SM with a 26:1 acyl chain

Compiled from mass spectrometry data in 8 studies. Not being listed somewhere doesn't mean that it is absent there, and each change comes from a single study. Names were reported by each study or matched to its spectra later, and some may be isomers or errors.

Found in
• blood plasma (Homo sapiens): 2 studies
• blood serum (Homo sapiens): 1 study
• umbilical cord blood plasma (Homo sapiens): 1 study
• liver (Mus musculus): 1 study
• entorhinal cortex (Mus musculus): 1 study
• primary visual cortex (Mus musculus): 1 study
• blood plasma (Rattus norvegicus): 1 study
• blood serum (Rattus norvegicus): 1 study

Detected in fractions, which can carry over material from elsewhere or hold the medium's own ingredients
• endometrial mesenchymal stem cells, culture medium (Homo sapiens): 1 study

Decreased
• blood plasma of male Wistar rats; Roux-en-Y gastric bypass vs diet-induced obesity without surgery: 2.9-fold (n=4)